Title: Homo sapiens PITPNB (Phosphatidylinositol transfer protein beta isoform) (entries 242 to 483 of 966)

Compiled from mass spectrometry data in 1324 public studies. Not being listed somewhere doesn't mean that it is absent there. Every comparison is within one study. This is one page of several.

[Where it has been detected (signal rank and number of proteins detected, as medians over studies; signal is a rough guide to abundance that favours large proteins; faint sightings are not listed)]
- HCT116 cells	no. 1000 of 5100 (34 studies, middle half 890 to 1200)
- U1 cells (Homo sapiens with Human immunodeficiency virus 1)	no. 1200 of 6400 (1 study)
- SUP-T1 cells	no. 750 of 2700 (2 studies, 690 to 810)
- bone marrow mesenchymal stem cells	no. 1100 of 5500 (2 studies, 860 to 1300)
- iPSC-derived myoblasts	no. 1100 of 5700 (1 study)
- cartilage chondrocytes	no. 800 of 3100 (1 study)
- ACHN cells	no. 850 of 3400 (1 study)
- Huh1 cells	no. 1100 of 5900 (2 studies, 960 to 1300)
- Ramos cells	no. 980 of 4500 (5 studies, 600 to 1200)
- T-REx-293 cells	no. 1200 of 7100 (2 studies, 1000 to 1400)
- MV4-11 cells	no. 1200 of 6700 (5 studies, 1100 to 1300)
- T24 cells	no. 970 of 4400 (4 studies, 800 to 1200)
- skin mast cells	no. 790 of 2900 (1 study)
- neural progenitor cells	no. 1100 of 5700 (5 studies, 650 to 1300)
- HGEK-16 gingival keratinocytes	no. 820 of 3100 (1 study)
- SK-N-SH cells (Homo sapiens with Japanese encephalitis virus)	no. 830 of 3200 (1 study)
- T cells	no. 910 of 3900 (6 studies, 710 to 1400)
- esophagus	no. 860 of 3400 (5 studies, 440 to 1200)
- GAMG cells	no. 1200 of 7000 (2 studies, 1100 to 1400)
- NCI-H838 cells	no. 830 of 3100 (1 study)
- meibomian gland carcinoma cells	no. 910 of 3800 (1 study)
- SKOV3-IP1 cells	no. 1200 of 6300 (1 study)
- mammary epithelial and breast cancer cell lines	no. 970 of 4300 (1 study)
- A375 cells	no. 1100 of 5800 (15 studies, middle half 920 to 1500)
- KG-1 cells	no. 1200 of 6000 (1 study)
- articular chondrocytes	no. 1300 of 7200 (1 study)
- SK-N-SH cells (Homo sapiens with Severe acute respiratory syndrome coronavirus 2)	no. 1000 of 4600 (1 study)
- bone marrow plasma cells	no. 1100 of 4900 (2 studies, 860 to 1200)
- VCaP cells	no. 1300 of 7100 (1 study)
- A431/CCKBR cells	no. 890 of 3500 (1 study)
- NCI-H1650 cells	no. 870 of 3300 (1 study)
- red blood cells	no. 440 of 840 (3 studies, 380 to 510)
- DAOY cells	no. 1200 of 5900 (2 studies, 870 to 1400)
- PC-3 cells	no. 1100 of 5800 (10 studies, middle half 1100 to 1300)
- MOLT-4 cells	no. 1100 of 5600 (2 studies, 860 to 1400)
- MAST109 cells	no. 1400 of 8700 (1 study)
- OE19 cells	no. 860 of 3200 (1 study)
- MOLT-16 cells	no. 880 of 3400 (1 study)
- MCF7 and T47D cells	no. 1300 of 7400 (1 study)
- HPNE cells	no. 1100 of 4900 (1 study)
- H460 cells	no. 1200 of 6500 (1 study)
- PLB-985 cells	no. 1200 of 5900 (1 study)
- occipital cortex	no. 940 of 3800 (1 study)
- SK-N-SH cells (Homo sapiens with West Nile virus)	no. 860 of 3200 (1 study)
- HEK293T cells (Homo sapiens with Severe acute respiratory syndrome coronavirus 2)	no. 1100 of 5200 (1 study)
- 1BR3-hTERT cells	no. 1300 of 7400 (1 study)
- BT40 cells	no. 1000 of 4600 (1 study)
- SET-2 cells	no. 1200 of 5900 (1 study)
- ABC-1 cells	no. 890 of 3300 (1 study)
- VL-17A cells	no. 1200 of 6100 (1 study)
- MUTZ-3 cells	no. 1000 of 4200 (1 study)
- SK-N-SH cells	no. 890 of 3300 (1 study)
- limbal epithelial stem cells	no. 1000 of 4100 (1 study)
- MKL-1 cells (Homo sapiens with Merkel cell polyomavirus)	no. 970 of 3900 (1 study)
- adipose tissue mast cells	no. 850 of 3000 (1 study)
- MM.1S cells	no. 1200 of 5600 (8 studies, middle half 1100 to 1300)
- MO3.13 cells	no. 790 of 2600 (2 studies, 610 to 980)
- HFFF-TERT fibroblasts (Homo sapiens with Human betaherpesvirus 5)	no. 1300 of 7000 (2 studies, 900 to 1700)
- NBL-S cells	no. 980 of 3900 (1 study)
- KG-1a cells	no. 1200 of 6000 (1 study)
- microglia	no. 1300 of 7200 (1 study)
- HLE-B3 cells	no. 1100 of 4600 (1 study)
- tumor interstitial fluid	no. 750 of 2200 (1 study)
- EA.hy926 cells	no. 1400 of 7900 (2 studies)
- PL-21 cells	no. 1200 of 5700 (1 study)
- induced regulatory T cells	no. 930 of 3500 (1 study)
- ovarian tumor	no. 1400 of 7300 (3 studies, 1200 to 1900)
- SW1990 cells	no. 1300 of 7000 (1 study)
- memory T cells	no. 1200 of 5500 (1 study)
- brain microvascular endothelial cells	no. 1100 of 4900 (5 studies, 1000 to 1600)
- MRC-5 cells	no. 1100 of 4700 (2 studies, 740 to 1500)
- bone marrow mesenchymal stromal cells	no. 1200 of 5800 (1 study)
- aortic endothelial cells	no. 1200 of 6100 (2 studies, 870 to 1600)
- SW48 cells	no. 930 of 3400 (1 study)
- HFF-1 cells	no. 1100 of 4700 (4 studies, 860 to 1500)
- PeTa cells	no. 970 of 3700 (1 study)
- platelets	no. 920 of 3300 (6 studies, 460 to 1300)
- Ishikawa cells	no. 1200 of 5400 (2 studies)
- MEG-01 cells	no. 1400 of 7300 (2 studies, 1300 to 1500)
- neuroepithelial stem cells	no. 920 of 3200 (1 study)
- Burkitt lymphoma tumor	no. 1100 of 4900 (1 study)
- SW480 and SW620 cells	no. 980 of 3700 (1 study)
- thoracic aorta	no. 1300 of 6800 (1 study)
- cancer-associated fibroblasts	no. 1300 of 6700 (2 studies, 1300 to 1400)
- uterine fluid	no. 800 of 2400 (1 study)
- EOL-1 cells	no. 1200 of 5900 (1 study)
- metastatic pancreatic ductal adenocarcinoma tumor	no. 1400 of 7000 (1 study)
- SK-HEP-1 cells	no. 980 of 3600 (1 study)
- OV81.2 cells	no. 1400 of 7200 (1 study)
- NLF cells	no. 970 of 3600 (1 study)
- WM-266-4 cells	no. 810 of 2500 (1 study)
- BJ-5ta cells	no. 1300 of 6400 (1 study)
- MDA-MB-231 cells	no. 1100 of 4500 (37 studies, middle half 960 to 1300)
- iPSC-derived dopaminergic neurons	no. 1500 of 8800 (1 study)
- Hs68 cells	no. 560 of 1200 (1 study)
- skin tumor	no. 1300 of 6500 (1 study)
- colon submucosa/wall	no. 900 of 3000 (1 study)
- pancreatic cancer cells	no. 1300 of 6300 (3 studies, 950 to 1600)
- OCI-AML2 cells	no. 1300 of 6100 (1 study)
- femoral artery	no. 990 of 3600 (1 study)
- paraganglioma	no. 970 of 3500 (1 study)
- induced neurons	no. 1400 of 6700 (4 studies, 1000 to 1900)
- A549-ACE2 cells (Homo sapiens with Severe acute respiratory syndrome coronavirus 2)	no. 1200 of 5700 (3 studies, 740 to 1800)
- MDA-MB-231-LM2 cells	no. 1200 of 5600 (1 study)
- pelvis	no. 1200 of 5400 (1 study)
- BeWo b30 cells	no. 1000 of 4000 (1 study)
- peripheral blood mononuclear cells	no. 1300 of 6100 (4 studies, 730 to 2500)
- HEL92.1.7 cells	no. 1300 of 5800 (1 study)
- iPSC-derived cardiomyocytes	no. 1300 of 6000 (7 studies, 750 to 2600)
- Huh-7 Lunet cells	no. 860 of 2700 (1 study)
- QH cells	no. 990 of 3500 (1 study)
- HT-29 cells	no. 1400 of 7100 (6 studies, 980 to 2400)
- DLD-1 cells	no. 1100 of 4200 (8 studies, middle half 1000 to 1200)
- blood	no. 780 of 2200 (2 studies, 460 to 1100)
- CD34+ hematopoietic stem/progenitor cells	no. 1400 of 7000 (1 study)
- Huh7 cells (Homo sapiens with SARS coronavirus)	no. 1300 of 6500 (1 study)
- brain endothelial cells	no. 1500 of 8500 (1 study)
- A2780 cells	no. 1400 of 7300 (3 studies, 1400 to 2000)
- dermal fibroblasts	no. 1200 of 5300 (10 studies, middle half 980 to 1900)
- OCI-Ly1 cells	no. 1500 of 7900 (1 study)
- UT-7 cells	no. 1300 of 5900 (1 study)
- MCF10A cells	no. 1100 of 4500 (10 studies, middle half 970 to 1200)
- iPSC-derived microglia	no. 1200 of 4800 (4 studies, 1100 to 1200)
- liver endothelial cells	no. 1600 of 8400 (1 study)
- C1R cells	no. 800 of 2200 (1 study)
- ECRF24 cells	no. 980 of 3300 (1 study)
- frontal cortex	no. 1100 of 3900 (4 studies, 460 to 2100)
- MIA PaCa-2 cells	no. 1200 of 5200 (11 studies, middle half 1100 to 1400)
- HD-MB03 cells	no. 1100 of 4300 (2 studies, 650 to 1600)
- hepatic progenitor cells	no. 1000 of 3400 (1 study)
- LUHMES cells	no. 1200 of 4700 (2 studies, 870 to 1500)
- mesenchymal stem cells	no. 1400 of 6300 (3 studies, 1100 to 2000)
- blood platelets	no. 880 of 2600 (4 studies, 680 to 1300)
- activated CD4+ T cells	no. 1000 of 3400 (1 study)
- A549 cells (Homo sapiens with Influenza A virus)	no. 1500 of 7100 (4 studies, 1200 to 2900)
- liver	no. 1200 of 4700 (19 studies, middle half 1100 to 1600)
- iPSC-derived midbrain progenitor cells	no. 1400 of 6700 (1 study)
- Panc-1 cells	no. 1300 of 5900 (7 studies, 540 to 1800)
- cancer cell lines	no. 1400 of 6900 (2 studies, 1400 to 1500)
- ACH-3P cells	no. 880 of 2600 (1 study)
- CD4+ CAR-T cells	no. 1200 of 5100 (1 study)
- 3D bone model	no. 1000 of 3300 (1 study)
- prefrontal cortex	no. 1200 of 5100 (2 studies, 1100 to 1400)
- blood outgrowth endothelial cells	no. 1600 of 8300 (1 study)
- LS174T cells	no. 1200 of 4700 (2 studies, 1100 to 1300)
- cardiac endothelial cells	no. 1600 of 8400 (1 study)
- tumor	no. 1400 of 6200 (1 study)
- IMR-90 cells	no. 1500 of 7500 (1 study)
- A549 cells	no. 1400 of 6200 (27 studies, middle half 1200 to 1900)
- embryonic stem cells	no. 1500 of 7200 (5 studies, 1200 to 1800)
- bronchial epithelial cells	no. 1200 of 4600 (2 studies, 1100 to 1300)
- breast	no. 1200 of 4200 (4 studies, 990 to 3100)
- bronchial epithelial cells (Homo sapiens with Severe acute respiratory syndrome coronavirus 2)	no. 1300 of 5400 (1 study)
- testis	no. 1300 of 5700 (1 study)
- vertebra	no. 1300 of 5700 (1 study)
- Calu-3 cells	no. 1500 of 7400 (2 studies, 1100 to 1900)
- synovial fibroblasts	no. 1400 of 6000 (1 study)
- skin fibroblasts	no. 1100 of 4100 (9 studies, middle half 950 to 1400)
- bronchoalveolar lavage fluid	no. 1000 of 3200 (2 studies, 820 to 1200)
- bone marrow mesenchymal progenitor cells	no. 1100 of 3500 (1 study)
- OCI-AML5 cells	no. 1400 of 5900 (1 study)
- H4 neuroglioma cells	no. 1100 of 3500 (1 study)
- THP-1 cells	no. 1200 of 4600 (18 studies, middle half 970 to 1400)
- pancreatic islets	no. 1200 of 4700 (3 studies, 1200 to 2000)
- tear fluid	no. 990 of 3000 (5 studies, 770 to 1400)
- B cells	no. 1200 of 4400 (2 studies, 1000 to 1400)
- RCC4 cells	no. 1400 of 6300 (1 study)
- kidney endothelial cells	no. 1700 of 8500 (1 study)
- naive T cells	no. 1300 of 5400 (1 study)
- U937 cells	no. 1400 of 5800 (5 studies, 1000 to 1800)
- SK-BR-3 cells	no. 1400 of 5600 (3 studies, 1100 to 1900)
- KBM-7 cells	no. 1600 of 7500 (1 study)
- MCF7-TR cells	no. 1000 of 3100 (1 study)
- iPSC-derived neurons	no. 1500 of 6800 (6 studies, 1000 to 3800)
- induced pluripotent stem cells	no. 1600 of 7300 (18 studies, middle half 1200 to 1800)
- OCI-AML3 cells	no. 1300 of 5100 (2 studies)
- U251 cells	no. 1300 of 5400 (3 studies, 900 to 2000)
- stem cell-derived islets	no. 1300 of 4700 (1 study)
- RD cells	no. 1600 of 7700 (2 studies, 1100 to 2200)
- CaOV3 cells	no. 1300 of 5000 (1 study)
- iPSC-derived macrophages	no. 1200 of 4500 (4 studies, 840 to 2100)
- LM3 cells	no. 1300 of 5300 (1 study)
- HPAC cells	no. 900 of 2400 (3 studies, 890 to 1900)
- MDA-MB-415 cells	no. 1200 of 4000 (1 study)
- NCI-H660 cells	no. 1800 of 9500 (1 study)
- cortical organoids	no. 1300 of 4900 (4 studies, 1200 to 1600)
- NT2-D1 cells	no. 1300 of 4800 (1 study)
- lung endothelial cells	no. 1700 of 8500 (1 study)
- NCI-H23 cells	no. 1400 of 6100 (2 studies, 950 to 1900)
- endothelial colony forming cells	no. 1700 of 8300 (1 study)
- SNU-423 cells	no. 1500 of 6600 (1 study)
- umbilical vein endothelial cells	no. 1200 of 4100 (6 studies, 750 to 2400)
- OE33 cells	no. 1300 of 4600 (2 studies, 640 to 1900)
- 22Rv1 cells	no. 1300 of 5100 (9 studies, middle half 1000 to 1500)
- embryoid bodies	no. 1600 of 7200 (1 study)
- coronary artery endothelial cells	no. 1000 of 3100 (3 studies, 610 to 1300)
- pelvis bone marrow	no. 1400 of 5500 (1 study)
- B-ALL cells	no. 800 of 1800 (1 study)
- ML-2 cells	no. 1400 of 5800 (1 study)
- hippocampus	no. 1200 of 4200 (3 studies, 900 to 2100)
- pancreatic tumor	no. 1300 of 5100 (4 studies, 1100 to 2100)
- AML cells	no. 1400 of 5800 (4 studies, 1000 to 1800)
- peripheral blood leukocytes	no. 1200 of 4100 (1 study)
- oral squamous cell carcinoma	no. 1300 of 4600 (1 study)
- SU-DIPGXIII cells	no. 980 of 2600 (1 study)
- Hs 766T cells	no. 940 of 2400 (2 studies, 880 to 990)
- foreskin fibroblasts	no. 1000 of 3000 (3 studies, 990 to 1100)
- regulatory T cells	no. 1100 of 3100 (1 study)
- THP-1 cells (Homo sapiens with Semliki Forest virus)	no. 1300 of 4900 (1 study)
- THP-1 cells (Homo sapiens with Mycobacterium marinum)	no. 1100 of 3100 (1 study)
- triple-negative breast cancer cells	no. 920 of 2300 (1 study)
- HEK293T cells (Homo sapiens with Human immunodeficiency virus 1)	no. 540 of 800 (1 study)
- A549-hACE2 cells (Homo sapiens with Severe acute respiratory syndrome coronavirus 2)	no. 1600 of 6700 (1 study)
- Hep3B2.1-7 cells	no. 1600 of 6600 (1 study)
- 786-O cells	no. 900 of 2200 (1 study)
- nasal mucosa	no. 1200 of 4000 (1 study)
- parietal cortex	no. 1200 of 3700 (1 study)
- iPSC-derived cardiomyocyte differentiation culture	no. 1300 of 4400 (1 study)
- premotor cortex	no. 1200 of 3700 (1 study)
- hematopoietic stem cells	no. 1100 of 3500 (1 study)
- PC-3 and PC-3M cells	no. 990 of 2600 (1 study)
- A549-hACE2 cells	no. 1600 of 6700 (1 study)
- NB4 cells	no. 1400 of 4900 (2 studies, 1100 to 1600)
- A549-ACE2 cells	no. 1500 of 5700 (3 studies, 760 to 1800)
- CHP-212 cells	no. 850 of 1900 (1 study)
- glioblastoma stem cells	no. 1100 of 3400 (1 study)
- KM12 cells	no. 1400 of 5500 (2 studies, 680 to 2200)
- Patu-T cells	no. 1000 of 2800 (1 study)
- ChiPS4 cells	no. 1200 of 3900 (1 study)
- cardiac fibroblasts	no. 1100 of 3200 (2 studies, 880 to 1300)
- H1792 cells	no. 1000 of 2900 (1 study)
- MCF-7 cells	no. 1400 of 4800 (28 studies, middle half 1100 to 2100)
- Caco-2 cells (Homo sapiens with Severe acute respiratory syndrome coronavirus 2)	no. 1400 of 5100 (4 studies, 1400 to 1700)
- conventional CD4+ T cells	no. 1100 of 3000 (1 study)
- TT cells	no. 1800 of 8100 (1 study)
- SaOS-2 cells	no. 1400 of 5400 (2 studies, 930 to 2000)
- subcutaneous adipose tissue	no. 1100 of 3100 (4 studies, 1000 to 1400)
- medulloblastoma	no. 1700 of 7700 (2 studies, 1400 to 2100)
- 3D intestinal model	no. 650 of 1100 (1 study)
- primary hepatocytes	no. 1400 of 4900 (3 studies, 1100 to 1400)
- coronary artery smooth muscle cells	no. 1200 of 3600 (2 studies)
- lymphoblastoid cells	no. 1200 of 3600 (2 studies, 710 to 1700)